**Arhgef11 – Rho guanine nucleotide exchange factor 11, Mus musculus**

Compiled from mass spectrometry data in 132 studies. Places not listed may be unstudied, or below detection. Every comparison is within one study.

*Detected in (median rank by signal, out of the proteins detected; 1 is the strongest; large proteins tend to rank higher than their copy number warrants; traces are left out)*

* calvaria; rank 190 of 4600 (1 study)
* forearm bone; rank 220 of 6400 (1 study)
* pelvis; rank 250 of 6100 (1 study)
* femur; rank 310 of 6200 (1 study)
* primary neurons; rank 400 of 9200 (1 study)
* thalamus; rank 1700 of 8800 (1 study)
* glomeruli; rank 2000 of 9700 (1 study)
* hippocampal neurons; rank 1900 of 7300 (2 studies, 560 to 3300)
* cultured hippocampal neurons; rank 1600 of 4400 (1 study)
* prefrontal cortex; rank 1800 of 5600 (4 studies, 1600 to 2800)
* B16 cells; rank 1800 of 5600 (1 study)
* podocytes; rank 2100 of 7400 (1 study)
* MH22a cells; rank 2000 of 6300 (1 study)
* cortical neurons; rank 2000 of 5800 (4 studies, 1100 to 3800)
* lung fibroblasts; rank 2400 of 7100 (1 study)
* BV-2 cells; rank 2400 of 7100 (2 studies, 110 to 4700)
* blood myeloid cells; rank 2300 of 6000 (1 study)
* cerebral cortex; rank 2500 of 7000 (5 studies, 1500 to 3600)
* T cells; rank 1900 of 4000 (1 study)
* midbrain; rank 2200 of 5100 (1 study)
* lung; rank 2600 of 7000 (7 studies, 1800 to 5400)
* cortex; rank 2700 of 6700 (1 study)
* hippocampus; rank 2700 of 6600 (14 studies, middle half 2300 to 2800)
* brain; rank 2600 of 6000 (19 studies, middle half 1800 to 3000)
* dentate gyrus; rank 2400 of 4700 (1 study)
* kidney glomerulus; rank 3300 of 8800 (1 study)
* kidney; rank 3000 of 6900 (4 studies, 2500 to 4200)
* olfactory bulb; rank 2600 of 4800 (2 studies, 1900 to 3200)
* fibroblasts; rank 3400 of 7900 (1 study)
* testis; rank 3200 of 7200 (3 studies, 1400 to 4300)
* hepatoma cells; rank 3500 of 8600 (1 study)
* cortical astrocytes; rank 3100 of 6500 (1 study)
* mesangial cells; rank 2300 of 3500 (1 study)
* nucleus accumbens; rank 2900 of 5400 (1 study)
* cancer-associated fibroblasts; rank 3000 of 5500 (1 study)
* MIN6 cells; rank 3700 of 8300 (1 study)
* hypothalamus; rank 3300 of 6300 (3 studies, 2900 to 3400)
* striatum; rank 3000 of 5100 (5 studies, 750 to 3200)
* NSC-34 cells; rank 3300 of 6300 (1 study)
* large intestine; rank 3600 of 7300 (1 study)
* embryonic cerebral cortex; rank 3300 of 6200 (2 studies, 3200 to 3400)
* glomerulus; rank 3700 of 7400 (2 studies, 3600 to 3800)
* N9 microglia; rank 3500 of 6300 (1 study)
* liver; rank 3800 of 7300 (11 studies, middle half 2900 to 4100)
* forebrain; rank 3900 of 7600 (1 study)
* spleen; rank 3700 of 6600 (3 studies, 3100 to 5700)
* retina; rank 3000 of 4500 (1 study)
* cerebellum; rank 3700 of 6600 (3 studies, 3000 to 3900)
* thoracic aorta; rank 4000 of 7900 (1 study)
* CD4+ T cells; rank 3800 of 7100 (1 study)
* LLC cells; rank 3400 of 5500 (1 study)
* ML-1 cells; rank 3900 of 7000 (1 study)
* bone marrow inflammatory monocytes; rank 3800 of 6700 (1 study)
* B cells; rank 4000 of 7200 (2 studies, 3200 to 4700)
* heart left ventricle; rank 3400 of 5100 (1 study)
* C2C12 cells; rank 4000 of 7200 (1 study)
* CD8+ T cells; rank 4200 of 7700 (1 study)
* gonadal adipose tissue; rank 3900 of 6400 (1 study)
* bone marrow-derived macrophages; rank 3900 of 6300 (2 studies, 3400 to 4500)
* subcutaneous white adipose tissue; rank 4000 of 6100 (1 study)
* embryonic fibroblasts; rank 4400 of 7100 (4 studies, 530 to 4700)
* adipose tissue; rank 4200 of 6500 (1 study)
* bone marrow; rank 4200 of 6200 (1 study)
* hepatocytes; rank 4700 of 7700 (2 studies, 4300 to 5000)
* distal colon; rank 4100 of 6000 (1 study)
* stomach; rank 4700 of 7700 (3 studies, 3600 to 5500)
* liver sinusoidal endothelial cells; rank 4400 of 6500 (1 study)
* brain endothelial cells; rank 4700 of 7200 (1 study)
* embryonic stem cells; rank 4800 of 7200 (1 study)
* intestinal epithelial cells; rank 4900 of 7300 (1 study)
* colon; rank 5200 of 7500 (1 study)

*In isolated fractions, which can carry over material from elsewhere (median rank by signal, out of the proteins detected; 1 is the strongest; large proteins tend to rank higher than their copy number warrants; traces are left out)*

* striatum, synaptosomes; rank 760 of 7800 (1 study)
* cerebral cortex, synaptoneurosomes; rank 1100 of 8600 (1 study)
* 8661 pancreatic cancer cells, culture medium; rank 650 of 2600 (1 study)
* hippocampus, cytosol; rank 1600 of 7800 (1 study)
* cerebral cortex, cytosol; rank 1900 of 8200 (1 study)
* cerebral cortex, synaptosomes; rank 2200 of 8100 (1 study)

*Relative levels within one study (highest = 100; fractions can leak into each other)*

* brain 100, liver 57, kidney 51
* lung 100, brain 98, kidney 72, large intestine 63, down to bone marrow 44

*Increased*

* MYCi361 vs untreated, both activated — primary B cells from mouse lymph nodes — 1.8x (n=3)
* Fa2h knockout vs wild type, at 13 months of age — myelin purified from brains of mice — 1.5x (n=3)
* E15.5 vs E14 — neocortex lysate of CD-1 mice — 1.9x (n=3)

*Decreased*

* activated vs naive — primary B cells from mouse lymph nodes — 3.2x (n=3)
* LPS and IL-4 (24 h) vs naive — CD19+ B cells sorted from lymph nodes of adult C57BL/6 mice — 2.9x (n=3)
* anti-CD40 (40 h) vs naive — B cells purified from lymph nodes of adult C57BL/6 mice — 1.8x (n=3)
* anti-CD40 + IL-4 (40 h) vs naive — B cells purified from lymph nodes of adult C57BL/6 mice — 2.8x (n=3)
* anti-IgM (40 h) vs naive — B cells purified from lymph nodes of adult C57BL/6 mice — 3.8x (n=3)
* anti-IgM + anti-CD40 (40 h) vs naive — B cells purified from lymph nodes of adult C57BL/6 mice — 5.8x (n=3); this study has 2 more such comparisons
* CD3/CD28 stimulation for 48 h vs not stimulated, Foxk1 knockout — CD8+ T cells from wild-type mice — quantified only in KO unstimulated (n=4)
* day 3 vs day 0 of reprogramming, wild-type — mouse embryonic fibroblasts and early iPSC colonies during reprogramming with Yamanaka factors — 2.5x (n=3)
* IL-4 vs untreated — cultured primary mouse mast cells — 1.7x (n=4)
* IgE, IL-4 and IL-33 vs untreated — cultured primary mouse mast cells — 3.9x (n=4)
* low arginine vs normal arginine medium, both with GCN2iB — mouse MBEC4 brain microvascular endothelial cells — 1.8x (n=3)

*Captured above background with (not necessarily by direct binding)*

* TRF2 ChIP vs IgG ChIP — ChIP pull-downs of crosslinked chromatin from mouse R1E embryonic stem cells — 99x (n=4)
* PROX1 pull-down vs control IgG — anti-PROX1 and control IgG chromatin pull-downs from crosslinked nuclear extracts of liver of adult C57BL/6N mice — quantified only in PROX1 (n=4)

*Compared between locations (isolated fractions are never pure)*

* isolated brain endothelial cells vs full brain tissue — Mus musculus — 4.6x lower (n=4)
* kidney vs brain — Mus musculus — 1.5x lower (n=2)
* kidney vs brain — Mus musculus — 2x lower (n=2)
* liver vs brain — Mus musculus — 1.8x lower (n=2)
* lung vs liver, ZT10 — Mus musculus nuclear extract — 1.9x higher (n=3)
* mesangial cells vs endothelial cells — Mus musculus — 2.1x higher (n=5)

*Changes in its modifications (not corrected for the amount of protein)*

* S251 phosphorylation (E9Q0A3): BCNU and auranofin (2 h) vs untreated, both stimulated with insulin — 3T3-L1 adipocytes differentiated in culture from fibroblasts — 2x lower (n=4)
* S251 and/or S255 phosphorylation (E9Q0A3): 72 h of epiblast-like cell induction vs untreated — mouse embryonic stem cells (E14TG2a) differentiated towards epiblast-like cells — 2.5x lower (n=4)
* S256 phosphorylation (Q68FM7): pilocarpine-induced status epilepticus vs mock treatment, both 4 h after, diazepam given to both — hippocampus of adult male C57BL/6N mice — 1.5x higher (n=4)
* S261 phosphorylation (Q68FM7): 32 °C vs 37 °C, both in 350 mOsm/l medium — quiescent primary lung fibroblasts from mice, grown to confluence in culture — 1.7x lower (n=2)
* S271 phosphorylation (E9Q0A3): 72 h of epiblast-like cell induction vs untreated — mouse embryonic stem cells (E14TG2a) differentiated towards epiblast-like cells — 6.7x lower (n=4)
* S291 phosphorylation (Q68FM7): dexamethasone vs untreated, both insulin-stimulated — mouse 3T3-L1 adipocytes differentiated in culture — 1.8x lower (n=4)
* S291 phosphorylation (Q68FM7): high KCl (56 mM, 5 min) vs low KCl (5.6 mM, 5 min) — cultured hippocampal neurons from mouse embryos (DIV21) — 1.5x higher (n=4)
* S291 and/or S295 phosphorylation (Q68FM7): ruxolitinib and EPO vs EPO alone, wild-type JAK2 — mouse Ba/F3 pro-B cells expressing JAK2 — 3.4x higher (n=4)
* S295 phosphorylation (Q68FM7): HBSS starvation (1 h) vs fed DMEM, in ULK1-re-expressing cells — ULK1/ULK2 double knockout mouse embryonic fibroblasts — 2.1x higher (n=5)
* S311 phosphorylation (Q68FM7): chronic insulin vs untreated, both insulin-stimulated — mouse 3T3-L1 adipocytes differentiated in culture — 1.8x higher (n=4)
* S326 phosphorylation (Q68FM7): insulin (100 nM, 10 min) vs no insulin, in control cells — mouse 3T3-L1 adipocytes differentiated in culture — 2.1x higher (n=6)
* S557 phosphorylation (E9Q0A3): insulin stimulation vs no insulin, both untreated — 3T3-L1 adipocytes differentiated in culture from fibroblasts — quantified only in control insulin (n=4)
* S656 phosphorylation (E9Q0A3): 72 h of epiblast-like cell induction vs untreated — mouse embryonic stem cells (E14TG2a) differentiated towards epiblast-like cells — quantified only in 0 min (n=4)
* S659 phosphorylation (E9Q0A3): 72 h of epiblast-like cell induction vs untreated — mouse embryonic stem cells (E14TG2a) differentiated towards epiblast-like cells — quantified only in 0 min (n=4)
* S665 phosphorylation (Q68FM7): 32 °C vs 37 °C, both in 350 mOsm/l medium — quiescent primary lung fibroblasts from mice, grown to confluence in culture — 1.5x lower (n=2)
* S693 phosphorylation (Q68FM7): ruxolitinib and EPO vs EPO alone, wild-type JAK2 — mouse Ba/F3 pro-B cells expressing JAK2 — 1.8x higher (n=4)
* S693 phosphorylation (Q68FM7): Ybx1 shRNA knockdown vs non-targeting shRNA — mouse Ba/F3 pro-B cells expressing JAK2 V617F — 2.2x higher (n=4)
* S693 phosphorylation (Q68FM7): high KCl (56 mM, 5 min) vs low KCl (5.6 mM, 5 min) — cultured hippocampal neurons from mouse embryos (DIV21) — 1.6x higher (n=4)
* T1463 phosphorylation (E9Q0A3): BCNU and auranofin (2 h) vs untreated, both without insulin — 3T3-L1 adipocytes differentiated in culture from fibroblasts — 1.9x higher (n=4)
* T1463 phosphorylation (E9Q0A3): 30 min of epiblast-like cell induction vs untreated — mouse embryonic stem cells (E14TG2a) differentiated towards epiblast-like cells — quantified only in 30 min (n=4)
* T669 phosphorylation (E9Q0A3): 6 h of epiblast-like cell induction vs untreated — mouse embryonic stem cells (E14TG2a) differentiated towards epiblast-like cells — 4.2x higher (n=4)
* T669 phosphorylation (E9Q0A3): 72 h of epiblast-like cell induction vs untreated — mouse embryonic stem cells (E14TG2a) differentiated towards epiblast-like cells — 3.2x higher (n=4)
* T673 phosphorylation (UID200843): 0.1 Gy X-rays vs unirradiated, 4 h after irradiation — mouse IB10 embryonic stem cells — 9.6x higher (n=6)
* T673 phosphorylation (UID200843): 1 Gy X-rays vs unirradiated, 4 h after irradiation — mouse IB10 embryonic stem cells — 6.8x higher (n=6)
* T698 phosphorylation (Q68FM7): JAK2 V617F vs wild-type JAK2, both untreated — mouse Ba/F3 pro-B cells expressing JAK2 — 1.8x lower (n=4)
* T698 phosphorylation (Q68FM7): EPO vs untreated, wild-type JAK2 — mouse Ba/F3 pro-B cells expressing JAK2 — 1.7x lower (n=4)
* T698 phosphorylation (Q68FM7): ruxolitinib and EPO vs EPO alone, wild-type JAK2 — mouse Ba/F3 pro-B cells expressing JAK2 — 2.2x higher (n=4)
* T698 phosphorylation (Q68FM7): Ybx1 shRNA knockdown vs non-targeting shRNA — mouse Ba/F3 pro-B cells expressing JAK2 V617F — 2x higher (n=4)
* T702 phosphorylation (Q68FM7): JAK2 V617F vs wild-type JAK2, both untreated — mouse Ba/F3 pro-B cells expressing JAK2 — 2.1x lower (n=4)
* T702 phosphorylation (Q68FM7): EPO vs untreated, wild-type JAK2 — mouse Ba/F3 pro-B cells expressing JAK2 — 3x lower (n=4)
* T702 phosphorylation (Q68FM7): ruxolitinib and EPO vs EPO alone, wild-type JAK2 — mouse Ba/F3 pro-B cells expressing JAK2 — 4.1x higher (n=4)
* T702 phosphorylation (Q68FM7): Ybx1 shRNA knockdown vs non-targeting shRNA — mouse Ba/F3 pro-B cells expressing JAK2 V617F — 1.9x higher (n=4)